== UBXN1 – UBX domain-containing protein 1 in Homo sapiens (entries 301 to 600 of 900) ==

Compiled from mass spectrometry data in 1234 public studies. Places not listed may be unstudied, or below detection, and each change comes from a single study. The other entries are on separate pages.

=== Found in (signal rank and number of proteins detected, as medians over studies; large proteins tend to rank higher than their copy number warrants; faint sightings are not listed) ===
colon  rank 1400 of 4400 (5 studies, 1000 to 2100)
iPSC-derived cardiomyocytes  rank 1600 of 6100 (6 studies, 920 to 2700)
OCI-AML3 cells  rank 1300 of 4100 (3 studies, 1000 to 1400)
SNU-C5 cells  rank 1900 of 8000 (1 study)
giant cell tumor of bone cells  rank 1800 of 7000 (1 study)
osteosarcoma cells  rank 1800 of 7100 (1 study)
monocyte-derived macrophages  rank 1600 of 5700 (7 studies, 960 to 3100)
AML cells  rank 1600 of 5800 (4 studies, 400 to 2100)
KM12C cells  rank 1700 of 6800 (1 study)
renal proximal tubular epithelial cells  rank 1800 of 7500 (1 study)
carotid artery  rank 980 of 2200 (1 study)
THP-1 cells  rank 1400 of 4400 (19 studies, middle half 990 to 1600)
renal proximal tubular epithelial cells (Homo sapiens with BK polyomavirus)  rank 1800 of 7500 (1 study)
IMR-32 cells  rank 1200 of 3200 (1 study)
Kasumi-1 cells  rank 1400 of 4200 (3 studies, 560 to 2000)
melanoma tumor  rank 1100 of 2700 (1 study)
Huh7 cells (Homo sapiens with Severe acute respiratory syndrome coronavirus 2)  rank 1600 of 5900 (2 studies, 1600 to 1700)
bronchial epithelial cells  rank 1300 of 3700 (3 studies, 970 to 1800)
NCI-H1975 cells  rank 1600 of 5500 (2 studies, 1000 to 2100)
RD cells (Homo sapiens with Enterovirus A71)  rank 1100 of 2600 (1 study)
brown adipocytes  rank 1200 of 3100 (1 study)
iPSC-derived cardiac cells  rank 1800 of 6800 (1 study)
peripheral blood mononuclear cells  rank 1600 of 5900 (5 studies, 980 to 2200)
Hs 766T cells  rank 970 of 2100 (1 study)
microglia  rank 1800 of 7200 (1 study)
skeletal muscle fibers  rank 1000 of 2300 (4 studies, 720 to 2100)
HFE cells  rank 870 of 1700 (1 study)
KGN cells  rank 1400 of 4100 (3 studies, 710 to 1600)
dermal microvascular endothelial cells  rank 1800 of 6700 (2 studies, 750 to 2700)
PNT1A cells  rank 1600 of 5300 (1 study)
breast tumor  rank 1500 of 4600 (5 studies, 1100 to 2000)
iPSC-derived cardiomyocyte differentiation culture  rank 1400 of 4400 (1 study)
ABC-1 cells  rank 1200 of 3300 (1 study)
HCT116 cells  rank 1600 of 5400 (32 studies, middle half 1500 to 1800)
HMEC-1 cells  rank 1200 of 3300 (1 study)
urothelial cells (Homo sapiens with BK polyomavirus)  rank 1900 of 7500 (1 study)
NCI-H1650 cells  rank 1300 of 3300 (1 study)
skin fibroblasts  rank 1400 of 3900 (8 studies, middle half 1300 to 1500)
iPSC-derived neurons  rank 1800 of 6800 (6 studies, 1300 to 2300)
SCC13 cells  rank 1400 of 4400 (1 study)
RERF-LC-KJ cells  rank 1200 of 3300 (1 study)
THP-1 cells (Homo sapiens with Mycobacterium marinum)  rank 1200 of 3100 (1 study)
DKFZ-BT40 cells  rank 1600 of 5600 (1 study)
epidermis  rank 1000 of 2300 (3 studies, 580 to 1300)
pancreatic neuroendocrine neoplasm  rank 1800 of 7000 (1 study)
H1975 cells  rank 1200 of 3000 (1 study)
urothelial cells  rank 1900 of 7500 (1 study)
heart left ventricle  rank 1600 of 5500 (3 studies, 1500 to 2100)
H1792 cells  rank 1200 of 2900 (1 study)
AC16 cells (Homo sapiens with Severe acute respiratory syndrome coronavirus 2)  rank 1500 of 4400 (1 study)
right atrium  rank 1600 of 5200 (2 studies, 1500 to 1700)
BT-549 cells  rank 1700 of 5900 (4 studies, 900 to 2800)
HFFF2 cells (Homo sapiens with Human betaherpesvirus 5)  rank 1800 of 6800 (1 study)
soleus muscle  rank 1500 of 4700 (2 studies, 1000 to 2000)
LNCaP cells  rank 1700 of 6000 (7 studies, 1200 to 2300)
NCH82 cells  rank 1100 of 2600 (1 study)
pancreatic duct-like organoids  rank 1600 of 5200 (2 studies)
monocytes  rank 1200 of 3000 (3 studies, 1200 to 1400)
MDA-MB-231 cells  rank 1500 of 4600 (36 studies, middle half 1200 to 1800)
dermal fibroblasts  rank 1600 of 5300 (8 studies, middle half 1200 to 2200)
lentoid bodies  rank 2100 of 8700 (1 study)
breast cell lines  rank 1100 of 2300 (1 study)
small airway  rank 1200 of 2600 (1 study)
RPMI-8226 cells  rank 1600 of 4900 (3 studies, 1100 to 1700)
cortical plate  rank 1100 of 2600 (1 study)
HAP1 cells  rank 1900 of 7000 (12 studies, middle half 1400 to 2300)
iPSC-derived midbrain dopaminergic neurons  rank 1900 of 6800 (2 studies, 1200 to 2600)
Huh7 cells (Homo sapiens with MERS coronavirus)  rank 1900 of 6900 (1 study)
SNU-423 cells  rank 1800 of 6600 (1 study)
A549-ACE2 cells (Homo sapiens with Severe acute respiratory syndrome-related coronavirus)  rank 1700 of 5700 (1 study)
lymphoblastoid cells  rank 1400 of 3600 (2 studies, 1100 to 1700)
conventional CD4+ T cells  rank 1200 of 3000 (1 study)
DLD-1 cells  rank 1500 of 4200 (8 studies, middle half 1300 to 1800)
limbal epithelial stem cells  rank 1500 of 4100 (1 study)
high-grade glioma  rank 1400 of 3500 (2 studies, 370 to 2300)
KM12SM cells  rank 1900 of 6700 (1 study)
brain microvascular endothelial cells  rank 1600 of 4900 (5 studies, 1500 to 1800)
podocytes  rank 1200 of 2700 (2 studies, 1000 to 1300)
blood  rank 1400 of 3400 (1 study)
A549-ACE2 cells (Homo sapiens with Severe acute respiratory syndrome coronavirus 2)  rank 1700 of 5700 (3 studies, 880 to 2500)
SW480 cells  rank 1900 of 6500 (9 studies, middle half 1700 to 2100)
RD cells  rank 2000 of 7700 (2 studies, 1700 to 2300)
RPE1 cells  rank 1400 of 3800 (4 studies, 910 to 1800)
Ramos cells  rank 1600 of 4500 (5 studies, 1100 to 2200)
SUIT-2 cells  rank 1100 of 2100 (1 study)
JHOC-5 cells  rank 1900 of 6900 (2 studies, 1200 to 2600)
CA1 region of hippocampus  rank 1700 of 5300 (1 study)
KM12 cells  rank 1900 of 6700 (1 study)
KARPAS-45 cells  rank 1400 of 3400 (1 study)
iPSC-derived podocytes  rank 1400 of 3400 (1 study)
CD8+ T cells  rank 1200 of 2600 (3 studies, 1100 to 1400)
ovarian tumor  rank 2000 of 7300 (3 studies, 1700 to 2100)
T24 cells  rank 1600 of 4400 (4 studies, 1000 to 1700)
ECRF24 cells  rank 1400 of 3300 (1 study)
cancer-associated fibroblasts  rank 1900 of 6700 (2 studies, 1900 to 2000)
trophectoderm stem cells  rank 1300 of 3000 (1 study)
KG-1 cells  rank 1900 of 6000 (1 study)
Huh7 cells (Homo sapiens with Dengue virus)  rank 1000 of 1800 (1 study)
left ventricle myocardium  rank 1300 of 2800 (1 study)
myoblasts  rank 1200 of 2700 (2 studies, 1200 to 1300)
naive B cells  rank 1400 of 3300 (2 studies, 1100 to 1600)
low-grade serous ovarian carcinoma cell lines  rank 1800 of 5500 (1 study)
THP-1 macrophages  rank 1500 of 4000 (8 studies, middle half 1200 to 1700)
Hep3B2.1-7 cells  rank 2000 of 6600 (1 study)
cardiac fibroblasts  rank 1500 of 3900 (1 study)
A549-ACE2 cells  rank 1800 of 5700 (3 studies, 850 to 2700)
activated CD4+ T cells  rank 1400 of 3400 (1 study)
liver metastasis  rank 2000 of 7000 (1 study)
BT-474 cells  rank 1800 of 5800 (4 studies, 1400 to 3000)
glomeruli  rank 1500 of 3800 (2 studies, 990 to 2000)
gastric cancer cell lines  rank 2100 of 7500 (1 study)
HK-2 cells (Homo sapiens with Severe acute respiratory syndrome coronavirus 2)  rank 1600 of 4300 (1 study)
skeletal muscle  rank 1300 of 2800 (10 studies, middle half 890 to 1500)
esophageal epithelium  rank 1200 of 2500 (1 study)
MO3.13 cells  rank 1400 of 3100 (1 study)
chronic lymphocytic leukemia cells  rank 1500 of 3800 (3 studies, 960 to 2000)
pelvis  rank 1800 of 5400 (1 study)
white matter  rank 1500 of 3600 (3 studies, 650 to 3300)
acute myeloid leukemia cells  rank 1600 of 4300 (1 study)
Purkinje cells  rank 1400 of 3400 (1 study)
induced regulatory T cells  rank 1400 of 3500 (1 study)
choroid plexus organoids  rank 2000 of 6300 (1 study)
nasal epithelium ALI culture (Homo sapiens with Severe acute respiratory syndrome coronavirus 2)  rank 1600 of 4300 (1 study)
hTERT RPE-1 cells  rank 2100 of 7100 (3 studies, 1400 to 2900)
ChiPS4 cells  rank 1500 of 3900 (1 study)
alveolar type 2 epithelial cells  rank 1300 of 2600 (1 study)
neuroblastoma cells  rank 1300 of 2700 (2 studies, 430 to 2100)
SGBS preadipocytes  rank 1300 of 2600 (1 study)
HPNE cells  rank 1700 of 4900 (1 study)
thymus  rank 1400 of 3100 (1 study)
nasal epithelium ALI culture  rank 1600 of 4300 (1 study)
iPS cells  rank 1600 of 4300 (3 studies, 1200 to 1800)
umbilical cord blood  rank 1200 of 2200 (1 study)
regulatory T cells  rank 1400 of 3100 (1 study)
DKFZ-BT66 cells  rank 1900 of 5700 (1 study)
MIA PaCa-2 cells  rank 1800 of 5200 (11 studies, middle half 1200 to 2300)
cerebral cortex  rank 1700 of 4600 (4 studies, 410 to 2200)
MCF10A cells  rank 1900 of 5600 (9 studies, middle half 1800 to 2000)
spleen  rank 1400 of 3200 (1 study)
pheochromocytoma cells  rank 1500 of 3600 (1 study)
colon goblet cells  rank 2100 of 6800 (1 study)
bone marrow mesenchymal stem cells  rank 2100 of 7100 (1 study)
SUP-T1 cells  rank 1300 of 2700 (2 studies, 950 to 1700)
MCF-7 cells  rank 1700 of 4600 (30 studies, middle half 1400 to 2000)
HFFF2 cells  rank 2100 of 6700 (1 study)
SKOV3-IP1 cells  rank 2000 of 6300 (1 study)
Capan-2 cells  rank 1500 of 3600 (2 studies, 1300 to 1700)
glomerulus  rank 1100 of 1900 (3 studies, 1100 to 1900)
dorsolateral prefrontal cortex  rank 1400 of 2800 (1 study)
ACH-3P cells  rank 1300 of 2600 (1 study)
skin  rank 1600 of 4200 (6 studies, 1100 to 2200)
endometrium  rank 1600 of 4000 (1 study)
HBEC3-KT cells  rank 1700 of 4600 (1 study)
pericytes (Homo sapiens with Severe acute respiratory syndrome coronavirus 2)  rank 2100 of 6500 (1 study)
embryonic stem cells  rank 2200 of 7100 (6 studies, 1100 to 2800)
AMO-1 cells  rank 1600 of 3900 (2 studies)
heart  rank 1700 of 4200 (3 studies, 1400 to 2100)
glioblastoma primary cells  rank 1500 of 3200 (1 study)
Ishikawa cells  rank 1900 of 5400 (2 studies, 1700 to 2100)
DAOY cells  rank 2000 of 5900 (2 studies, 1000 to 3000)
tumor interstitial fluid  rank 1200 of 2200 (1 study)
Ewing sarcoma xenograft tumors (Homo sapiens with Mus musculus)  rank 1900 of 5600 (1 study)
tumor  rank 2000 of 6200 (1 study)
transplanted colon organoids  rank 1800 of 4700 (1 study)
CD3+ T cells  rank 1400 of 3100 (1 study)
N/TERT keratinocytes  rank 1800 of 4700 (1 study)
Burkitt lymphoma tumor  rank 1800 of 4900 (1 study)
kidney tubulointerstitium  rank 2100 of 6800 (1 study)
iPSC-derived midbrain progenitor cells  rank 2100 of 6700 (1 study)
myotubes  rank 1800 of 4800 (1 study)
2102Ep cells  rank 1500 of 3200 (1 study)
bone marrow mesenchymal stromal cells  rank 1800 of 4800 (2 studies, 1300 to 2300)
liver spheroids  rank 2000 of 5900 (1 study)
trophoblast stem cells  rank 1900 of 5200 (2 studies, 1800 to 2000)
HFE145 cells  rank 1300 of 2400 (1 study)
MOLT-4 cells  rank 2000 of 5600 (2 studies, 1300 to 2700)
RCC4 cells  rank 2100 of 6300 (1 study)
foreskin fibroblasts  rank 1400 of 3000 (3 studies, 1200 to 3300)
cardiac organoids  rank 1900 of 5200 (2 studies, 1400 to 2400)
AGS cells  rank 1900 of 5300 (3 studies, 1500 to 2200)
lung  rank 1800 of 4700 (7 studies, 900 to 2500)
HD-MB03 cells  rank 1700 of 4300 (2 studies, 840 to 2700)
BE(2)-C cells  rank 2000 of 5400 (2 studies, 1400 to 2600)
fibroblasts (Homo sapiens with human cytomegalovirus)  rank 2200 of 6600 (1 study)
olfactory neuroepithelial cells  rank 1400 of 2900 (1 study)
LNCaP-abl cells  rank 1200 of 1900 (1 study)
iPSC-derived endothelial cells  rank 2200 of 6700 (1 study)
LS180 cells  rank 2800 of 11000 (1 study)
CD8+ T cell clones  rank 1400 of 2800 (1 study)
granulosa cells  rank 1700 of 4000 (4 studies, 1500 to 1800)
H226 cells  rank 1500 of 3100 (1 study)
lung tumor  rank 1800 of 4700 (5 studies, 1500 to 2200)
pericytes (Homo sapiens with Human immunodeficiency virus 1 with Severe acute respiratory syndrome coronavirus 2)  rank 2200 of 6500 (1 study)
TEX cells  rank 2200 of 6800 (1 study)
fibroblasts (Homo sapiens with Murine respirovirus)  rank 2300 of 7300 (1 study)
OECM-1 cells  rank 2200 of 6700 (1 study)
SW1463 cells  rank 2500 of 8600 (1 study)
enteroids  rank 2100 of 6300 (1 study)
thyroid gland  rank 1700 of 4100 (2 studies, 1300 to 2200)
iPSC-derived retinal pigment epithelium  rank 2400 of 7600 (1 study)
HFF-1 cells  rank 1900 of 4700 (4 studies, 1400 to 2300)
MRC-5 cells (Homo sapiens with Simian adenovirus Y25 with Severe acute respiratory syndrome coronavirus 2)  rank 2100 of 5900 (1 study)
kidney organoids  rank 1700 of 3800 (2 studies, 750 to 2600)
NCI-H929 cells  rank 2500 of 8500 (1 study)
HPAF-II cells  rank 1900 of 4900 (1 study)
CD34+ bone marrow cells  rank 1700 of 4100 (1 study)
epithelium overlying fibroblastic foci  rank 1400 of 2500 (1 study)
HepG2 cells  rank 2200 of 6700 (17 studies, middle half 1300 to 2800)
LS174T cells  rank 1900 of 4700 (2 studies, 1700 to 2100)
Caco-2 cells  rank 1900 of 4900 (6 studies, 1100 to 2300)
HFF-1 cells (Homo sapiens with Monkeypox virus)  rank 1500 of 3000 (1 study)
NCI-H292 cells  rank 1200 of 2000 (1 study)
mature monocyte-derived dendritic cells (Homo sapiens with human herpesvirus 2)  rank 1700 of 3800 (1 study)
SK-N-SH cells  rank 1600 of 3300 (1 study)
glioblastoma cells  rank 1700 of 3600 (7 studies, 610 to 2600)
platelets  rank 1600 of 3500 (4 studies, 1100 to 2200)
H4 neuroglioma cells  rank 1600 of 3500 (1 study)
neural stem cell spheroids  rank 1400 of 2600 (1 study)
placental villi  rank 1600 of 3200 (1 study)
fibroblasts  rank 2300 of 6800 (5 studies, 1300 to 3700)
colorectal adenoma  rank 2000 of 5200 (2 studies, 1900 to 2100)
aortic valve  rank 1700 of 3800 (1 study)
CFPAC-1 cells  rank 1300 of 2100 (1 study)
bronchoalveolar lavage fluid  rank 1900 of 4600 (1 study)
metastatic tumor  rank 1300 of 2100 (1 study)
A-498 cells  rank 2000 of 5300 (2 studies, 1900 to 2200)
vertebra  rank 2100 of 5700 (1 study)
pancreatic cancer cells  rank 2200 of 6300 (3 studies, 940 to 2700)
SK-N-SH cells (Homo sapiens with West Nile virus)  rank 1600 of 3200 (1 study)
Huh7 cells (Homo sapiens with SARS coronavirus)  rank 2300 of 6500 (1 study)
anterior lens capsule  rank 2100 of 5500 (1 study)
cortical organoids  rank 2000 of 4900 (4 studies, 1400 to 2400)
A549 cells (Homo sapiens with Severe acute respiratory syndrome coronavirus 2)  rank 1800 of 4100 (4 studies, 1200 to 2000)
temporal lobe  rank 1700 of 3800 (1 study)
HFFF-TERT fibroblasts (Homo sapiens with Human betaherpesvirus 5)  rank 2400 of 7000 (2 studies, 1100 to 3700)
C1R cells  rank 1300 of 2200 (1 study)
HEK293T cells (Homo sapiens with Severe acute respiratory syndrome coronavirus 2)  rank 2100 of 5200 (1 study)
HCA2 fibroblasts  rank 1300 of 2000 (1 study)
iPSC-derived astrocytes (Homo sapiens with JC polyomavirus)  rank 2500 of 7600 (1 study)
monocyte-derived dendritic cells  rank 1300 of 2100 (1 study)
SK-N-SH cells (Homo sapiens with Japanese encephalitis virus)  rank 1600 of 3200 (1 study)
HFF-1 cells (Homo sapiens with Human betaherpesvirus 5)  rank 2000 of 5100 (1 study)
blood platelets  rank 1700 of 3700 (2 studies, 1700 to 1800)
SK-MEL-28 cells  rank 3000 of 11000 (1 study)
A673 cells  rank 2200 of 5900 (2 studies, 1100 to 3300)
honeycomb cyst airway  rank 1700 of 3500 (1 study)
CCRF-CEM cells  rank 1700 of 3600 (1 study)
SU.86.86 cells  rank 2600 of 7900 (1 study)
A549 cells (Homo sapiens with Human adenovirus C serotype 5)  rank 2200 of 5600 (1 study)
bone marrow plasma cells  rank 1900 of 4400 (2 studies, 920 to 2900)
HepaRG cells  rank 1300 of 2000 (2 studies, 1200 to 1400)
cartilage chondrocytes  rank 1600 of 3100 (1 study)
PEER cells  rank 1700 of 3400 (1 study)
OE19 cells  rank 1700 of 3200 (1 study)
substantia nigra  rank 2100 of 5000 (2 studies, 1600 to 2500)
Caco-2 cells (Homo sapiens with Severe acute respiratory syndrome coronavirus 2)  rank 2100 of 5100 (4 studies, 1900 to 2400)
SW48 cells  rank 1700 of 3400 (1 study)
Hs 578T cells  rank 2200 of 5600 (2 studies, 1600 to 2800)
mesangial cells  rank 2400 of 6800 (1 study)
UPMD2 cells  rank 1600 of 3200 (1 study)
ACHN cells  rank 1700 of 3400 (1 study)
MOLT-16 cells  rank 1700 of 3400 (1 study)
osteoblasts  rank 2500 of 7100 (1 study)
LN-229 cells  rank 1600 of 2900 (1 study)
BT-20 cells  rank 2300 of 6000 (2 studies, 1200 to 3300)
92-1 cells  rank 1600 of 2900 (1 study)
LNCaP AI cells  rank 2400 of 6700 (1 study)
C-28/I2 cells  rank 1800 of 3800 (1 study)
bile duct  rank 2000 of 4600 (1 study)
HSB-2 cells  rank 1700 of 3300 (1 study)
kidney  rank 1900 of 3900 (5 studies, 1200 to 2200)
ALL-SIL cells  rank 1700 of 3300 (1 study)
tear fluid  rank 1600 of 3000 (3 studies, 1000 to 1800)
KM12L4a cells  rank 2200 of 5600 (1 study)
HPB-ALL cells  rank 1700 of 3200 (1 study)
tumor pericytes  rank 2200 of 5600 (1 study)
P12-ICHIKAWA cells  rank 1700 of 3300 (1 study)
neutrophils  rank 1900 of 4100 (2 studies, 1600 to 2200)
colorectal cancer organoids  rank 2400 of 6300 (2 studies, 2000 to 2700)
KBM-7 cells  rank 2600 of 7500 (1 study)
NUGC cells  rank 1400 of 2200 (1 study)
endothelial cells  rank 2000 of 4300 (1 study)
SiHa cells (Homo sapiens with Human papillomavirus type 16)  rank 1900 of 3900 (1 study)
teratoma  rank 1800 of 3400 (1 study)
macrophages  rank 1800 of 3600 (2 studies, 1800 to 1900)
Caki-1 cells  rank 1800 of 3400 (1 study)
peripheral blood leukemia cells  rank 2300 of 5600 (3 studies, 2100 to 2500)
SK-N-SH cells (Homo sapiens with Severe acute respiratory syndrome coronavirus 2)  rank 2100 of 4600 (1 study)
Calu-3 cells (Homo sapiens with Severe acute respiratory syndrome coronavirus 2)  rank 2600 of 7400 (4 studies, 2400 to 3000)
MRC-5 cells  rank 2100 of 4700 (2 studies, 2000 to 2200)
colon mucosa  rank 1900 of 3700 (4 studies, 1400 to 2200)
skeletal muscle myotubes  rank 1800 of 3400 (2 studies, 1700 to 1800)
kidney tubules  rank 2200 of 5000 (1 study)
SW1710 cells  rank 1500 of 2500 (1 study)
OV231 cells  rank 2600 of 7200 (1 study)
HFFF-TERT fibroblasts (Homo sapiens with human cytomegalovirus)  rank 2300 of 5800 (1 study)
peripheral blood leukocytes  rank 2000 of 4100 (1 study)
premotor cortex  rank 1900 of 3700 (1 study)
keratinocytes  rank 2000 of 4100 (6 studies, 1500 to 3100)
meibomian gland carcinoma cells  rank 1900 of 3800 (1 study)